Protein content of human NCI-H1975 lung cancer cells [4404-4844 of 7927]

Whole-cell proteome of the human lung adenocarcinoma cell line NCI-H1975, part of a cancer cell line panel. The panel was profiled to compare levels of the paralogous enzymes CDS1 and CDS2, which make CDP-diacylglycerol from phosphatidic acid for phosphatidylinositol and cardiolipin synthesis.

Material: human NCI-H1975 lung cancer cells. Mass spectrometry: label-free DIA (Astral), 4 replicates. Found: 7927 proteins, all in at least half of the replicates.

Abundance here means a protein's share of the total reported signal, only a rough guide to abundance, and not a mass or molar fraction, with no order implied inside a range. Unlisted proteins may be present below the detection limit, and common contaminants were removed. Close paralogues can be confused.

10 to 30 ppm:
gene_name	protein
ABCC1	Multidrug resistance-associated protein 1
ABR	Active breakpoint cluster region-related protein
ACSL1	Long-chain-fatty-acid--CoA ligase 1
ACSL5	Long-chain-fatty-acid--CoA ligase 5
ACYP2	Acylphosphatase-2
ADAR	Double-stranded RNA-specific adenosine deaminase
AFAP1	Actin filament-associated protein 1
AGPAT1	1-acyl-sn-glycerol-3-phosphate acyltransferase alpha
AKAP10	A-kinase anchor protein 10, mitochondrial
ALDH3B1	Aldehyde dehydrogenase family 3 member B1
ALG6	Dolichyl pyrophosphate Man9GlcNAc2 alpha-1,3-glucosyltransferase
AMOTL2	Angiomotin-like protein 2
ANAPC10	Anaphase-promoting complex subunit 10
ANAPC4	Anaphase-promoting complex subunit 4
ANAPC5	Anaphase-promoting complex subunit 5
ANKRD54	Ankyrin repeat domain-containing protein 54
ANKS1A	Ankyrin repeat and SAM domain-containing protein 1A
ANXA8	Annexin A8
ARAP1	Arf-GAP with Rho-GAP domain, ANK repeat and PH domain-containing protein 1
ARHGEF10	Rho guanine nucleotide exchange factor 10
ARHGEF40	Rho guanine nucleotide exchange factor 40
ARMH3	Armadillo-like helical domain-containing protein 3
ARPIN	Arpin
ARR3	Arrestin-C
ASH2L	Set1/Ash2 histone methyltransferase complex subunit ASH2
ATP6V0A1	V-type proton ATPase 116 kDa subunit a 1
AVEN	Cell death regulator Aven
AVL9	Late secretory pathway protein AVL9 homolog
B3GALT6	Beta-1,3-galactosyltransferase 6
BAG1	BAG family molecular chaperone regulator 1
BAG5	BAG family molecular chaperone regulator 5
BCKDHA	2-oxoisovalerate dehydrogenase subunit alpha, mitochondrial
BCR	Breakpoint cluster region protein
BDH1	D-beta-hydroxybutyrate dehydrogenase, mitochondrial
BIN3	Bridging integrator 3
BIRC2	Baculoviral IAP repeat-containing protein 2
BRD9	Bromodomain-containing protein 9
BTBD10	BTB/POZ domain-containing protein 10
C18orf21	UPF0711 protein C18orf21
C1orf122	Uncharacterized protein C1orf122
C2orf69	Mitochondrial protein C2orf69
CA12	Carbonic anhydrase 12
CANT1	Soluble calcium-activated nucleotidase 1
CARD19	Caspase recruitment domain-containing protein 19
CASC3	Protein CASC3
CBLL1	E3 ubiquitin-protein ligase Hakai
CCDC127	Coiled-coil domain-containing protein 127
CCDC18	Coiled-coil domain-containing protein 18
CCDC85C	Coiled-coil domain-containing protein 85C
CCNDBP1	Cyclin-D1-binding protein 1
CCNT1	Cyclin-T1
CDC25C	M-phase inducer phosphatase 3
CDCA2	Cell division cycle-associated protein 2
CDCP1	CUB domain-containing protein 1
CDK10	Cyclin-dependent kinase 10
CDK12	Cyclin-dependent kinase 12
CENPA	Histone H3-like centromeric protein A
CEP131	Centrosomal protein of 131 kDa
CEP250	Centrosome-associated protein CEP250
CEP350	Centrosome-associated protein 350
CEP41	Centrosomal protein of 41 kDa
CEP44	Centrosomal protein of 44 kDa
CFAP298	Cilia- and flagella-associated protein 298
CHAC2	Glutathione-specific gamma-glutamylcyclotransferase 2
CHAF1A	Chromatin assembly factor 1 subunit A
CHST14	Carbohydrate sulfotransferase 14
CHURC1	Protein Churchill
CISD3	CDGSH iron-sulfur domain-containing protein 3, mitochondrial
CKAP2	Cytoskeleton-associated protein 2
CKB	Creatine kinase B-type
CKMT1A	Creatine kinase U-type, mitochondrial
CLK1	Dual specificity protein kinase CLK1
CLK3	Dual specificity protein kinase CLK3
CLNS1A	Methylosome subunit pICln
CNNM3	Metal transporter CNNM3
CNOT4	CCR4-NOT transcription complex subunit 4
CNOT7	CCR4-NOT transcription complex subunit 7
COA5	Cytochrome c oxidase assembly factor 5
COG8	Conserved oligomeric Golgi complex subunit 8
COMMD10	COMM domain-containing protein 10
COMMD3	COMM domain-containing protein 3
COMMD7	COMM domain-containing protein 7
CPSF4	Cleavage and polyadenylation specificity factor subunit 4
CPTP	Ceramide-1-phosphate transfer protein
CRBN	Protein cereblon
CREG1	Protein CREG1
CRYZ	Quinone oxidoreductase
CTDSPL2	CTD small phosphatase-like protein 2
CTSL	Procathepsin L
CYBA	Cytochrome b-245 light chain
DAPK3	Death-associated protein kinase 3
DBNL	Drebrin-like protein
DCAF6	DDB1- and CUL4-associated factor 6
DDX55	ATP-dependent RNA helicase DDX55
DEF6	Differentially expressed in FDCP 6 homolog
DERPC	Decreased expression in renal and prostate cancer protein
DESI1	Desumoylating isopeptidase 1
DGUOK	Deoxyguanosine kinase, mitochondrial
DHX34	Probable ATP-dependent RNA helicase DHX34
DIAPH2	Protein diaphanous homolog 2
DIAPH3	Protein diaphanous homolog 3
DICER1	Endoribonuclease Dicer
DNAJC17	DnaJ homolog subfamily C member 17
DTNBP1	Dysbindin
ECT2	Protein ECT2
EIF2D	Eukaryotic translation initiation factor 2D
ELMO2	Engulfment and cell motility protein 2
ELOA	Elongin-A
EML3	Echinoderm microtubule-associated protein-like 3
EOGT	EGF domain-specific O-linked N-acetylglucosamine transferase
EPHB2	Ephrin type-B receptor 2
ERCC2	General transcription and DNA repair factor IIH helicase subunit XPD
ERRFI1	ERBB receptor feedback inhibitor 1
ETHE1	Persulfide dioxygenase ETHE1, mitochondrial
EXOG	Nuclease EXOG, mitochondrial
EZH2	Histone-lysine N-methyltransferase EZH2
FAM107B	Protein FAM107B
FAM133B/FAM133A	Protein FAM133B
FAM177A1	Protein FAM177A1
FAM50B	Protein FAM50B
FAM83H	Protein FAM83H
FAM91A1	Protein FAM91A1
FBXO30	F-box only protein 30
FBXO45	F-box/SPRY domain-containing protein 1
FCHSD2	F-BAR and double SH3 domains protein 2
FECH	Ferrochelatase, mitochondrial
FHL2	Four and a half LIM domains protein 2
FIBP	Acidic fibroblast growth factor intracellular-binding protein
FN1	Fibronectin
FRA10AC1	Protein FRA10AC1
FZD2	Frizzled-2
GALNT1	Polypeptide N-acetylgalactosaminyltransferase 1
GCA	Grancalcin
GCC2	GRIP and coiled-coil domain-containing protein 2
GDAP1	Ganglioside-induced differentiation-associated protein 1
GDF5	Growth/differentiation factor 5
GEMIN8	Gem-associated protein 8
GFER	FAD-linked sulfhydryl oxidase ALR
GGA2	ADP-ribosylation factor-binding protein GGA2
GLTP	Glycolipid transfer protein
GPAT3	Glycerol-3-phosphate acyltransferase 3
GPATCH11	G patch domain-containing protein 11
GPN1	GPN-loop GTPase 1
GSTM2	Glutathione S-transferase Mu 2
GTF2H3	General transcription factor IIH subunit 3
GTF3C3	General transcription factor 3C polypeptide 3
GTPBP8	GTP-binding protein 8
HAUS4	HAUS augmin-like complex subunit 4
HDAC7	Histone deacetylase 7
HDDC2	5'-deoxynucleotidase HDDC2
HERC1	Probable E3 ubiquitin-protein ligase HERC1
HIF1AN	Hypoxia-inducible factor 1-alpha inhibitor
HMGN3	High mobility group nucleosome-binding domain-containing protein 3
HMMR	Hyaluronan mediated motility receptor
HNMT	Histamine N-methyltransferase
HPSE	Heparanase
HSF1	Heat shock factor protein 1
HTRA2	Serine protease HTRA2, mitochondrial
IFRD1	Interferon-related developmental regulator 1
INTS11	Integrator complex subunit 11
INTS5	Integrator complex subunit 5
INTS8	Integrator complex subunit 8
IPO13	Importin-13
ITPRID2	Protein ITPRID2
ITPRIP	Inositol 1,4,5-trisphosphate receptor-interacting protein
ITSN2	Intersectin-2
JMJD6	Bifunctional arginine demethylase and lysyl-hydroxylase JMJD6
KCTD10	BTB/POZ domain-containing adapter for CUL3-mediated RhoA degradation protein 3
KDM3A	Lysine-specific demethylase 3A
KIAA0930	Uncharacterized protein KIAA0930
KIF13A	Kinesin-like protein KIF13A
KIF14	Kinesin-like protein KIF14
KIF22	Kinesin-like protein KIF22
KIFAP3	Kinesin-associated protein 3
KMT2A	Histone-lysine N-methyltransferase 2A
KNL1	Outer kinetochore KNL1 complex subunit KNL1
L3MBTL2	Lethal(3)malignant brain tumor-like protein 2
LAMB3	Laminin subunit beta-3
LETMD1	LETM1 domain-containing protein 1
LIMD1	LIM domain-containing protein 1
LMBRD2	G-protein coupled receptor-associated protein LMBRD2
LPCAT2	Lysophosphatidylcholine acyltransferase 2
LRCH3	DISP complex protein LRCH3
LRP1	Prolow-density lipoprotein receptor-related protein 1
LYRM2	LYR motif-containing protein 2
MALSU1	Mitochondrial assembly of ribosomal large subunit protein 1
MAP2K7	Dual specificity mitogen-activated protein kinase kinase 7
MAP3K4	Mitogen-activated protein kinase kinase kinase 4
MAP4K2	Mitogen-activated protein kinase kinase kinase kinase 2
MAPK8	Mitogen-activated protein kinase 8
MAPRE2	Microtubule-associated protein RP/EB family member 2
MB21D2	Nucleotidyltransferase MB21D2
MBIP	MAP3K12-binding inhibitory protein 1
MBNL1	Muscleblind-like protein 1
MDP1	Magnesium-dependent phosphatase 1
MED12	Mediator of RNA polymerase II transcription subunit 12
MED16	Mediator of RNA polymerase II transcription subunit 16
MED24	Mediator of RNA polymerase II transcription subunit 24
MED4	Mediator of RNA polymerase II transcription subunit 4
MED8	Mediator of RNA polymerase II transcription subunit 8
METTL26	Methyltransferase-like 26
METTL2A/METTL2B	tRNA N(3)-cytidine methyltransferase METTL2A
METTL2B	tRNA N(3)-cytidine methyltransferase METTL2B
MICAL3	[F-actin]-monooxygenase MICAL3
MICALL1	MICAL-like protein 1
MICALL2	MICAL-like protein 2
MIEN1	Migration and invasion enhancer 1
MIOS	GATOR2 complex protein MIOS
MMS22L	Protein MMS22-like
MOCS2	Molybdopterin synthase catalytic subunit
MOSPD1	Motile sperm domain-containing protein 1
MPG	DNA-3-methyladenine glycosylase
MPZL1	Myelin protein zero-like protein 1
MRFAP1	MORF4 family-associated protein 1
MRM1	rRNA methyltransferase 1, mitochondrial
MRPS10	Small ribosomal subunit protein uS10m
MRS2	Magnesium transporter MRS2 homolog, mitochondrial
MSTO1	Protein misato homolog 1
MT-CYB	Cytochrome b
MTA1	Metastasis-associated protein MTA1
MTCL1	Microtubule cross-linking factor 1
MTERF3	Transcription termination factor 3, mitochondrial
MTM1	Myotubularin
MTMR1	Phosphatidylinositol-3-phosphate phosphatase MTMR1
MTMR9	Myotubularin-related protein 9
MTRES1	Mitochondrial transcription rescue factor 1
MVK	Mevalonate kinase
MYLK	Myosin light chain kinase, smooth muscle
NAPRT	Nicotinate phosphoribosyltransferase
NCAPH2	Condensin-2 complex subunit H2
NDUFA11	NADH dehydrogenase [ubiquinone] 1 alpha subcomplex subunit 11
NDUFAF3	NADH dehydrogenase [ubiquinone] 1 alpha subcomplex assembly factor 3
NECAP1	Adaptin ear-binding coat-associated protein 1
NEDD4L	E3 ubiquitin-protein ligase NEDD4-like
NEK1	Serine/threonine-protein kinase Nek1
NEMP1	Nuclear envelope integral membrane protein 1
NEPRO	Nucleolus and neural progenitor protein
NEURL4	Neuralized-like protein 4
NFKBIB	NF-kappa-B inhibitor beta
NKTR	NK-tumor recognition protein
NLRX1	NLR family member X1
NME6	Nucleoside diphosphate kinase 6
NOL12	Nucleolar protein 12
NOMO2	BOS complex subunit NOMO2
NRDE2	Nuclear exosome regulator NRDE2
NSMAF	Protein FAN
NSMCE2	E3 SUMO-protein ligase NSE2
NSUN7	Putative methyltransferase NSUN7
NT5C	5'(3')-deoxyribonucleotidase, cytosolic type
NUP42	Nucleoporin NUP42
OARD1	ADP-ribose glycohydrolase OARD1
OASL	2'-5'-oligoadenylate synthase-like protein
ODR4	Protein odr-4 homolog
OGFOD3	2-oxoglutarate and iron-dependent oxygenase domain-containing protein 3
OSBPL6	Oxysterol-binding protein-related protein 6
OSTC	Oligosaccharyltransferase complex subunit OSTC
P3H4	Endoplasmic reticulum protein SC65
PANK4	4'-phosphopantetheine phosphatase
PANX1	Pannexin-1
PAPOLG	Poly(A) polymerase gamma
PASK	PAS domain-containing serine/threonine-protein kinase
PCDHB2	Protocadherin beta-2
PCNT	Pericentrin
PCTP	Phosphatidylcholine transfer protein
PDE6D	Retinal rod rhodopsin-sensitive cGMP 3',5'-cyclic phosphodiesterase subunit delta
PDK1	[Pyruvate dehydrogenase (acetyl-transferring)] kinase isozyme 1, mitochondrial
PDSS1	All trans-polyprenyl-diphosphate synthase PDSS1
PDXP	Chronophin
PDZD8	PDZ domain-containing protein 8
PEX26	Peroxisome assembly protein 26
PEX5	Peroxisomal targeting signal 1 receptor
PFKFB2	6-phosphofructo-2-kinase/fructose-2,6-bisphosphatase 2
PHACTR4	Phosphatase and actin regulator 4
PHF3	PHD finger protein 3
PHLDB1	Pleckstrin homology-like domain family B member 1
PISD	Phosphatidylserine decarboxylase proenzyme, mitochondrial
PLGRKT	Plasminogen receptor (KT)
PM20D2	Xaa-Arg dipeptidase
PNKP	Bifunctional polynucleotide phosphatase/kinase
PNMA1	Paraneoplastic antigen Ma1
POGK	Pogo transposable element with KRAB domain
POLB	DNA polymerase beta
POLR2I	DNA-directed RNA polymerase II subunit RPB9
POLR3E	DNA-directed RNA polymerase III subunit RPC5
POLR3F	DNA-directed RNA polymerase III subunit RPC6
PPP1R37	Protein phosphatase 1 regulatory subunit 37
PPP2R2C	Serine/threonine-protein phosphatase 2A 55 kDa regulatory subunit B gamma isoform
PPP4R3A	Serine/threonine-protein phosphatase 4 regulatory subunit 3A
PPP4R3B	Serine/threonine-protein phosphatase 4 regulatory subunit 3B
PPT2	Lysosomal thioesterase PPT2
PRKAB2	5'-AMP-activated protein kinase subunit beta-2
PRPF18	Pre-mRNA-splicing factor 18
PRPF39	Pre-mRNA-processing factor 39
PSEN1	Presenilin-1
PTEN	Phosphatidylinositol 3,4,5-trisphosphate 3-phosphatase and dual-specificity protein phosphatase PTEN
PTPRA	Receptor-type tyrosine-protein phosphatase alpha
PTPRG	Receptor-type tyrosine-protein phosphatase gamma
PXMP2	Peroxisomal membrane protein 2
QRSL1	Glutamyl-tRNA(Gln) amidotransferase subunit A, mitochondrial
RAB24	Ras-related protein Rab-24
RAB29	Ras-related protein Rab-7L1
RAD1	Cell cycle checkpoint protein RAD1
RALB	Ras-related protein Ral-B
RALBP1	RalA-binding protein 1
RANBP10	Ran-binding protein 10
RAP2C	Ras-related protein Rap-2c
RARS2	Probable arginine--tRNA ligase, mitochondrial
RB1	Retinoblastoma-associated protein
RBM23	Probable RNA-binding protein 23
RBM33	RNA-binding protein 33
RBM38/RBM24	RNA-binding protein 38
RBM7	RNA-binding protein 7
RBMS2	RNA-binding motif, single-stranded-interacting protein 2
RBSN	Rabenosyn-5
REEP4	Receptor expression-enhancing protein 4
REPIN1	DNA-binding protein REPIN1
RILPL1	RILP-like protein 1
RIOK2	Serine/threonine-protein kinase RIO2
RLIG1	RNA ligase 1
RNF14	E3 ubiquitin-protein ligase RNF14
RNF25	E3 ubiquitin-protein ligase RNF25
RPAP3	RNA polymerase II-associated protein 3
RPS6KB1	Ribosomal protein S6 kinase beta-1
RSBN1L	Lysine-specific demethylase RSBN1L
RTCA	RNA 3'-terminal phosphate cyclase
RUSF1	RUS family member 1
RXRA	Retinoic acid receptor RXR-alpha
SAMD1	Sterile alpha motif domain-containing protein 1
SAMD9	Sterile alpha motif domain-containing protein 9
SAP130	Histone deacetylase complex subunit SAP130
SBNO1	Protein strawberry notch homolog 1
SCLY	Selenocysteine lyase
SDR39U1	Epimerase family protein SDR39U1
SELENOO	Protein adenylyltransferase SelO, mitochondrial
SHOC2	Leucine-rich repeat protein SHOC-2
SIPA1	Signal-induced proliferation-associated protein 1
SIRT1	NAD-dependent protein deacetylase sirtuin-1
SKA1	SKA complex subunit 1
SLBP	Histone RNA hairpin-binding protein
SLC12A7	Solute carrier family 12 member 7
SLC16A2	Monocarboxylate transporter 8
SLC25A15	Mitochondrial ornithine transporter 1
SLC25A16	Solute carrier family 25 member 16
SLC25A29	Mitochondrial basic amino acids transporter
SLC35A1	CMP-sialic acid transporter
SLC44A1	Choline transporter-like protein 1
SLC9A1	Sodium/hydrogen exchanger 1
SMAP2	Stromal membrane-associated protein 2
SMARCAD1	SWI/SNF-related matrix-associated actin-dependent regulator of chromatin subfamily A containing DEAD/H box 1
SMARCAL1	SWI/SNF-related matrix-associated actin-dependent regulator of chromatin subfamily A-like protein 1
SMARCD1	SWI/SNF-related matrix-associated actin-dependent regulator of chromatin subfamily D member 1
SMG8	Nonsense-mediated mRNA decay factor SMG8
SMN1	Survival motor neuron protein
SNIP1	Smad nuclear-interacting protein 1
SNUPN	Snurportin-1
SNX24	Sorting nexin-24
SP1	Transcription factor Sp1
SPAST	Spastin
SPDL1	Protein Spindly
SPG21	Maspardin
SPHK1	Sphingosine kinase 1
SRCAP	Helicase SRCAP
SRFBP1	Serum response factor-binding protein 1
SRR	Serine racemase
STAG1	Cohesin subunit SA-1
STARD7	StAR-related lipid transfer protein 7, mitochondrial
STAT5B	Signal transducer and activator of transcription 5B
STAU2	Double-stranded RNA-binding protein Staufen homolog 2
SULT1A3/SULT1A4	Sulfotransferase 1A3
TACC1	Transforming acidic coiled-coil-containing protein 1
TAF1	Transcription initiation factor TFIID subunit 1
TAF6	Transcription initiation factor TFIID subunit 6
TAGLN3	Transgelin-3
TAMM41	Phosphatidate cytidylyltransferase, mitochondrial
TANGO6	Transport and Golgi organization protein 6 homolog
TAOK3	Serine/threonine-protein kinase TAO3
TARBP2	RISC-loading complex subunit TARBP2
TAX1BP1	Tax1-binding protein 1
TBC1D10A	TBC1 domain family member 10A
TEFM	Transcription elongation factor, mitochondrial
TIMELESS	Protein timeless homolog
TK2	Thymidine kinase 2, mitochondrial
TMEM115	Transmembrane protein 115
TMEM192	Transmembrane protein 192
TMEM201	Transmembrane protein 201
TMEM223	Transmembrane protein 223
TMEM245	Transmembrane protein 245
TNFAIP8	Tumor necrosis factor alpha-induced protein 8
TONSL	Tonsoku-like protein
TOPBP1	DNA topoisomerase 2-binding protein 1
TOX4	TOX high mobility group box family member 4
TPRN	Taperin
TRAF6	TNF receptor-associated factor 6
TRAPPC6B	Trafficking protein particle complex subunit 6B
TRIM4	E3 ubiquitin-protein ligase TRIM4
TRIM44	Tripartite motif-containing protein 44
TRMT1L	tRNA (guanine(27)-N(2))-dimethyltransferase
TRUB2	Pseudouridylate synthase TRUB2, mitochondrial
TSPAN15	Tetraspanin-15
TSR3	18S rRNA aminocarboxypropyltransferase
TTC39C	Tetratricopeptide repeat protein 39C
TTF2	Transcription termination factor 2
TUSC2	Tumor suppressor candidate 2
TUT7	Terminal uridylyltransferase 7
TYMP	Thymidine phosphorylase
UBAC2	Ubiquitin-associated domain-containing protein 2
UBE2J1	Ubiquitin-conjugating enzyme E2 J1
UBR1	E3 ubiquitin-protein ligase UBR1
UBXN4	UBX domain-containing protein 4
UPF3B	Regulator of nonsense transcripts 3B
UQCC2	Ubiquinol-cytochrome c reductase complex assembly factor 2
USP28	Ubiquitin carboxyl-terminal hydrolase 28
USP33	Ubiquitin carboxyl-terminal hydrolase 33
USP36	Ubiquitin carboxyl-terminal hydrolase 36
UXS1	UDP-glucuronic acid decarboxylase 1
UXT	Protein UXT
VCPIP1	Deubiquitinating protein VCPIP1
VIPAS39	Spermatogenesis-defective protein 39 homolog
VPS13C	Intermembrane lipid transfer protein VPS13C
VRK2	Serine/threonine-protein kinase VRK2
WAC	WW domain-containing adapter protein with coiled-coil
WASF1	Actin-binding protein WASF1
WDR47	WD repeat-containing protein 47
YEATS4	YEATS domain-containing protein 4
YPEL5	Protein yippee-like 5
YRDC	Threonylcarbamoyl-AMP synthase
ZBTB8OS	Protein archease
ZC3H7B	Zinc finger CCCH domain-containing protein 7B
ZCRB1	Zinc finger CCHC-type and RNA-binding motif-containing protein 1
ZFAND5	AN1-type zinc finger protein 5
ZHX2	Zinc fingers and homeoboxes protein 2
ZNF114	Zinc finger protein 114
ZNF217	Zinc finger protein 217
ZNF280C	Zinc finger protein 280C
ZNF579	Zinc finger protein 579
ZNF687	Zinc finger protein 687
ZNF706	Zinc finger protein 706
ZNRF2	E3 ubiquitin-protein ligase ZNRF2
ZWINT	Outer kinetochore KNL1 complex subunit ZWINT
ZYG11B	Protein zyg-11 homolog B
ZZEF1	Zinc finger ZZ-type and EF-hand domain-containing protein 1